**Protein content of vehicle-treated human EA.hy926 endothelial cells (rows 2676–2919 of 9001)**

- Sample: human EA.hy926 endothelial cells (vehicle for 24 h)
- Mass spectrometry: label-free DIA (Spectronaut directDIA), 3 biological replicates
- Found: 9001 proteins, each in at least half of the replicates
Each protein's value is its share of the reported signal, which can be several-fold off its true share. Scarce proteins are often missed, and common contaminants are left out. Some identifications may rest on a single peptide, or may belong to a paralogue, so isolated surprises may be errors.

Symbol,Protein,Amount (ppm)
NRP2,Neuropilin-2,53
POLD2,DNA polymerase delta subunit 2,53
OGDH,2-oxoglutarate dehydrogenase complex component E1,53
ITPR2,"Inositol 1,4,5-trisphosphate-gated calcium channel ITPR2",53
JUP,Junction plakoglobin,53
AFF4,AF4/FMR2 family member 4,53
WTAP,Pre-mRNA-splicing regulator WTAP,53
DNMBP,Dynamin-binding protein,53
BRIX1,Ribosome biogenesis protein BRX1 homolog,53
NCBP2,Nuclear cap-binding protein subunit 2,53
PRAF2,PRA1 family protein 2,53
MAN1B1,"Endoplasmic reticulum mannosyl-oligosaccharide 1,2-alpha-mannosidase",53
ACYP1,Acylphosphatase-1,53
PHPT1,14 kDa phosphohistidine phosphatase,53
SARS2,"Serine--tRNA ligase, mitochondrial",53
BRD3,Bromodomain-containing protein 3,53
ATP6V0C,V-type proton ATPase proteolipid subunit,53
PRMT1,Protein arginine N-methyltransferase 1,53
SAMD1,Sterile alpha motif domain-containing protein 1,53
PSMB8,Proteasome subunit beta type-8,53
TBRG4,FAST kinase domain-containing protein 4,53
INTS1,Integrator complex subunit 1,53
USP48,Ubiquitin carboxyl-terminal hydrolase 48,53
MORC2,ATPase MORC2,53
COPS7B,COP9 signalosome complex subunit 7b,53
OCRL,Inositol polyphosphate 5-phosphatase OCRL,53
PIK3C2A,Phosphatidylinositol 4-phosphate 3-kinase C2 domain-containing subunit alpha,53
THNSL1,Threonine synthase-like 1,53
AGPAT1,1-acyl-sn-glycerol-3-phosphate acyltransferase alpha,53
STX6,Syntaxin-6,53
DMAP1,DNA methyltransferase 1-associated protein 1,53
SUGP2,SURP and G-patch domain-containing protein 2,53
MRPL55,Large ribosomal subunit protein mL55,53
ZC3H7B,Zinc finger CCCH domain-containing protein 7B,53
CTBP2,C-terminal-binding protein 2,53
HINT2,Adenosine 5'-monophosphoramidase HINT2,53
CPNE2,Copine-2,53
ATRX,Transcriptional regulator ATRX,53
ERCC6L,DNA excision repair protein ERCC-6-like,53
TST,Thiosulfate sulfurtransferase,53
GOLIM4,Golgi integral membrane protein 4,53
MRPL15,Large ribosomal subunit protein uL15m,53
NUP160,Nuclear pore complex protein Nup160,52
MFAP1,Microfibrillar-associated protein 1,52
ANKEF1,Ankyrin repeat and EF-hand domain-containing protein 1,52
SMPD4,Sphingomyelin phosphodiesterase 4,52
NCK1,SH2/SH3 adapter protein NCK1,52
CSTF2T,Cleavage stimulation factor subunit 2 tau variant,52
FAM98C,Protein FAM98C,52
IFI35,Interferon-induced 35 kDa protein,52
CWC27,Spliceosome-associated protein CWC27 homolog,52
STAT6,Signal transducer and activator of transcription 6,52
POLR2C,DNA-directed RNA polymerase II subunit RPB3,52
ADGB,Androglobin,52
AFDN,"Afadin, adherens junction formation factor",52
STIM1,Stromal interaction molecule 1,52
FAM114A1,Protein NOXP20,52
MRPS2,Small ribosomal subunit protein uS2m,52
TOR1B,Torsin-1B,52
CNTNAP1,Contactin-associated protein 1,52
MEN1,Menin,52
NLE1,Notchless protein homolog 1,52
CHPF2,Chondroitin sulfate glucuronyltransferase,52
SMIM20,Small integral membrane protein 20,52
AATF,Protein AATF,52
RPS6KA3,Ribosomal protein S6 kinase alpha-3,52
ATRAID,All-trans retinoic acid-induced differentiation factor,52
PI4K2A,Phosphatidylinositol 4-kinase type 2-alpha,52
EI24,Etoposide-induced protein 2.4 homolog,52
ASCC3,Activating signal cointegrator 1 complex subunit 3,52
CRK,Adapter molecule crk,52
SPOCK1,Testican-1,52
STX5,Syntaxin-5,52
URB1,Nucleolar pre-ribosomal-associated protein 1,52
RHOT1,Mitochondrial Rho GTPase 1,51
KEAP1,Kelch-like ECH-associated protein 1,51
NEU1,Sialidase-1,51
SLC4A1AP,Kanadaptin,51
HIBCH,"3-hydroxyisobutyryl-CoA hydrolase, mitochondrial",51
B4DVR4,"cDNA FLJ60912, highly similar to Vinexin",51
PWP1,Periodic tryptophan protein 1 homolog,51
CWC22,Pre-mRNA-splicing factor CWC22 homolog,51
EHD3,EH domain-containing protein 3,51
FTL,Ferritin light chain,51
HPF1,Histone PARylation factor 1,51
TRIM21,E3 ubiquitin-protein ligase TRIM21,51
PDXDC1,Pyridoxal-dependent decarboxylase domain-containing protein 1,51
ARHGAP24,Rho GTPase-activating protein 24,51
EIF4E,Eukaryotic translation initiation factor 4E,51
OSBPL8,Oxysterol-binding protein-related protein 8,51
TTC4,Tetratricopeptide repeat protein 4,51
ITPR1,"Inositol 1,4,5-trisphosphate-gated calcium channel ITPR1",51
TGFB1,Transforming growth factor beta-1 proprotein,51
B4DX43,CD166 antigen,51
KIF2C,Kinesin-like protein KIF2C,51
EXOC6,Exocyst complex component 6,51
STAG1,Cohesin subunit SA-1,51
FNDC3B,Fibronectin type III domain-containing protein 3B,51
NRCAM,Neuronal cell adhesion molecule,51
RACGAP1,Rac GTPase-activating protein 1,51
TAPBPL,Tapasin-related protein,51
PDCL3,Phosducin-like protein 3,51
RALB,Ras-related protein Ral-B,51
OSGEP,tRNA N6-adenosine threonylcarbamoyltransferase,51
SCARB1,Scavenger receptor class B member 1,50
SFN,14-3-3 protein sigma,50
USP24,Ubiquitin carboxyl-terminal hydrolase 24,50
SETD7,Histone-lysine N-methyltransferase SETD7,50
BID,BH3-interacting domain death agonist,50
PPFIA1,Liprin-alpha-1,50
DYSF,Dysferlin,50
AP1S1,AP-1 complex subunit sigma-1A,50
B4DHG3,procollagen-lysine 5-dioxygenase,50
EZH2,Histone-lysine N-methyltransferase EZH2,50
NUF2,Kinetochore protein Nuf2,50
ZNF346,Zinc finger protein 346,50
ACTBL2,Beta-actin-like protein 2,50
CDC23,Cell division cycle protein 23 homolog,50
MRPL16,Large ribosomal subunit protein uL16m,50
STRN,Striatin,50
UBA5,Ubiquitin-like modifier-activating enzyme 5,50
USP11,Ubiquitin carboxyl-terminal hydrolase 11,50
EGFL7,Epidermal growth factor-like protein 7,50
ERMP1,Endoplasmic reticulum metallopeptidase 1,50
PPP1R18,Phostensin,50
CCS,Copper chaperone for superoxide dismutase,50
NHP2,H/ACA ribonucleoprotein complex subunit 2,50
BAZ1A,Bromodomain adjacent to zinc finger domain protein 1A,50
VPS13C,Intermembrane lipid transfer protein VPS13C,50
B3KRJ9,"cDNA FLJ34439 fis, clone HLUNG2001146, highly similar to Splicing factor, arginine/serine-rich 12",50
ANLN,Anillin,50
DHRS7,Dehydrogenase/reductase SDR family member 7,50
CLCC1,Chloride channel CLIC-like protein 1,50
ZNF512,Zinc finger protein 512,50
JAM3,Junctional adhesion molecule C,50
HRAS,GTPase HRas,50
SMC5,Structural maintenance of chromosomes protein 5,50
LTV1,Protein LTV1 homolog,50
ARMC1,Armadillo repeat-containing protein 1,50
PAXX,Protein PAXX,50
ECPAS,Ecm29 proteasome adaptor and scaffold,50
C8orf33,UPF0488 protein C8orf33,49
AFAP1,Actin filament-associated protein 1,49
RIOX1,Ribosomal oxygenase 1,49
MRPS18A,Large ribosomal subunit protein mL66,49
PUS1,Pseudouridylate synthase 1 homolog,49
UBE2S,Ubiquitin-conjugating enzyme E2 S,49
RHOT2,Mitochondrial Rho GTPase 2,49
C1GALT1C1,C1GALT1-specific chaperone 1,49
RBM26,RNA-binding protein 26,49
STYK1,Tyrosine-protein kinase STYK1,49
KRI1,Protein KRI1 homolog,49
ILK,Scaffold protein ILK,49
ACBD5,Acyl-CoA-binding domain-containing protein 5,49
MTA1,Metastasis-associated protein MTA1,49
DCXR,L-xylulose reductase,49
TRIP4,Activating signal cointegrator 1,49
IDI1,Isopentenyl-diphosphate Delta-isomerase 1,49
LRBA,LPS responsive beige-like anchor protein,49
STUB1,E3 ubiquitin-protein ligase CHIP,49
SETD1A,Histone-lysine N-methyltransferase SETD1A,49
LTN1,E3 ubiquitin-protein ligase listerin,49
CCAR1,Cell division cycle and apoptosis regulator protein 1,49
YTHDF2,YTH domain-containing family protein 2,49
ENY2,Transcription and mRNA export factor ENY2,49
KDM3B,Lysine-specific demethylase 3B,49
LDLR,Low-density lipoprotein receptor,49
VMA12,Vacuolar ATPase assembly protein VMA12,49
GNAQ,Guanine nucleotide-binding protein G(q) subunit alpha,49
GINS1,DNA replication complex GINS protein PSF1,49
NOP14,Nucleolar protein 14,49
RPTOR,Regulatory-associated protein of mTOR,48
GINS4,DNA replication complex GINS protein SLD5,48
PPP1R9B,Neurabin-2,48
TRAM2,Translocating chain-associated membrane protein 2,48
SLC35B2,Adenosine 3'-phospho 5'-phosphosulfate transporter 1,48
CNN3,Calponin-3,48
SHANK3,SH3 and multiple ankyrin repeat domains protein 3,48
CHD1L,Chromodomain-helicase-DNA-binding protein 1-like,48
GRIPAP1,GRIP1-associated protein 1,48
TGIF2LX,Homeobox protein TGIF2LX,48
RMDN1,Regulator of microtubule dynamics protein 1,48
SUGP1,SURP and G-patch domain-containing protein 1,48
NDUFA13,NADH dehydrogenase [ubiquinone] 1 alpha subcomplex subunit 13,48
FKBP15,FK506-binding protein 15,48
FHIP2A,FHF complex subunit HOOK interacting protein 2A,48
PSMG1,Proteasome assembly chaperone 1,48
RRP8,Ribosomal RNA-processing protein 8,48
CRYZL1,Quinone oxidoreductase-like protein 1,48
DNAJB11,DnaJ homolog subfamily B member 11,48
FHL3,Four and a half LIM domains protein 3,48
STK4,Serine/threonine-protein kinase 4,48
COMMD9,COMM domain-containing protein 9,48
RNF31,E3 ubiquitin-protein ligase RNF31,48
UTP4,U3 small nucleolar RNA-associated protein 4 homolog,48
HERC4,Probable E3 ubiquitin-protein ligase HERC4,48
PLK1,Serine/threonine-protein kinase PLK1,48
RAB3D,Ras-related protein Rab-3D,48
SPATS2L,SPATS2-like protein,48
SCYL2,SCY1-like protein 2,48
EDC4,Enhancer of mRNA-decapping protein 4,48
CCND1,G1/S-specific cyclin-D1,48
FMO5,Flavin-containing monooxygenase 5,48
TIMP1,Metalloproteinase inhibitor 1,48
THYN1,Thymocyte nuclear protein 1,48
UAP1L1,UDP-N-acetylhexosamine pyrophosphorylase-like protein 1,47
INF2,Inverted formin-2,47
SUN1,SUN domain-containing protein 1,47
A8K973,"cDNA FLJ77998, highly similar to Homo sapiens synaptotagmin-like 4 (granuphilin-a), mRNA",47
HCCS,Holocytochrome c-type synthase,47
RCOR1,REST corepressor 1,47
PUS7,Pseudouridylate synthase 7 homolog,47
EXOC1,Exocyst complex component 1,47
XRCC4,DNA repair protein XRCC4,47
GNPDA2,Glucosamine-6-phosphate deaminase 2,47
UTP6,U3 small nucleolar RNA-associated protein 6 homolog,47
PAK1IP1,p21-activated protein kinase-interacting protein 1,47
PDE6D,"Retinal rod rhodopsin-sensitive cGMP 3',5'-cyclic phosphodiesterase subunit delta",47
RBBP5,Retinoblastoma-binding protein 5,47
LSS,Lanosterol synthase,47
EEFSEC,Selenocysteine-specific elongation factor,47
MRPL27,Large ribosomal subunit protein bL27m,47
PPIH,Peptidyl-prolyl cis-trans isomerase H,47
MECOM,Histone-lysine N-methyltransferase MECOM,47
PIP4K2C,Phosphatidylinositol 5-phosphate 4-kinase type-2 gamma,47
TTC19,"Tetratricopeptide repeat protein 19, mitochondrial",47
CUTC,Copper homeostasis protein cutC homolog,47
TCAF1,TRPM8 channel-associated factor 1,47
SKIC2,Superkiller complex protein 2,47
WASL,Actin nucleation-promoting factor WASL,47
FUCA2,Plasma alpha-L-fucosidase,47
ITPR3,"Inositol 1,4,5-trisphosphate-gated calcium channel ITPR3",47
MYO1E,Unconventional myosin-Ie,47
ALAD,Delta-aminolevulinic acid dehydratase,47
RAD23B,UV excision repair protein RAD23 homolog B,47
CENPF,Centromere protein F,47
WASH,Actin nucleation promoting factor,47
CHMP2A,Charged multivesicular body protein 2a,47
NT5DC1,5'-nucleotidase domain-containing protein 1,47
ARHGEF10,Rho guanine nucleotide exchange factor 10,47
MET,Hepatocyte growth factor receptor,47
TANGO6,Transport and Golgi organization protein 6 homolog,47
HAT1,Histone acetyltransferase 1,47
AGL,Glycogen debranching enzyme,46